# TG 18:2_18:2_22:6

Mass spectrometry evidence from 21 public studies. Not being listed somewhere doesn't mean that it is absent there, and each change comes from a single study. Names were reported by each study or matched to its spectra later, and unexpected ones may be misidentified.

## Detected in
• liver (Mus musculus)	3 studies
• blood plasma (Homo sapiens)	2 studies
• ear skin (Mus musculus)	2 studies
• heart (Mus musculus)	2 studies
• skeletal muscle (Danio rerio)	1 study
• whole body (Haemonchus contortus)	1 study
• bone (Homo sapiens)	1 study
• MIA PaCa-2 cells (Homo sapiens)	1 study
• blood (Homo sapiens)	1 study
• white adipose tissue (Homo sapiens)	1 study
• adrenal gland (Mus musculus)	1 study
• brown adipose tissue (Mus musculus)	1 study
• eye (Mus musculus)	1 study
• kidney (Mus musculus)	1 study
• skeletal muscle (Mus musculus)	1 study
• small intestine (Mus musculus)	1 study
• testis (Mus musculus)	1 study
• blood plasma (Mus musculus)	1 study
• blood serum (Mus musculus)	1 study
• retina (Mus musculus)	1 study
• adipose tissue (Mus musculus)	1 study
• inguinal adipose tissue (Mus musculus)	1 study
• perigonadal adipose tissue (Mus musculus)	1 study
• liver tumor (Mus musculus)	1 study
• bone marrow-derived macrophages (Mus musculus)	1 study
• perigonadal white adipose tissue (Mus musculus)	1 study

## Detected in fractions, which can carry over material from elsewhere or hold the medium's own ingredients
• heart, mitochondria (Mus musculus)	1 study
• skeletal muscle, mitochondria (Mus musculus)	1 study

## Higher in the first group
• LPS plus IFNγ vs untreated [bone marrow-derived macrophages from mice]: 3.4x (n=4)
• maternal LPS (12 h) vs vehicle [liver of female fetuses of C57BL/6JRj mice at gestation day 17]: 1.7x (n=8)

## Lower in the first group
• deoxycholic acid in drinking water vs plain water, both on chow diet [serum of adult male C57BL/6 mice]: 1.8x (n=11)
• Fads2 knockout vs wild type [brown adipose tissue of 8-10 week old male C57BL/6J mice]: 2.4x (n=3)
• Fads2 knockout vs wild type [ear skin of 8-10 week old male C57BL/6J mice]: 2.2x (n=3)
• Spade vs wild type at 8 weeks [ear skin of mice at 8 weeks of age]: 1.9x (n=4)
• Spade vs wild type at 10 weeks [ear skin of mice at 10 weeks of age]: 3.8x (n=3)
• Fads2 knockout vs wild type [liver of 8-10 week old male C57BL/6J mice]: 3.2x (n=3)
• adipocyte-specific ATGL knockout vs control [perigonadal white adipose tissue of adult mice]: 3.7x (n=4)
• Fads2 knockout vs wild type [skeletal muscle of 8-10 week old male C57BL/6J mice]: 2.1x (n=3)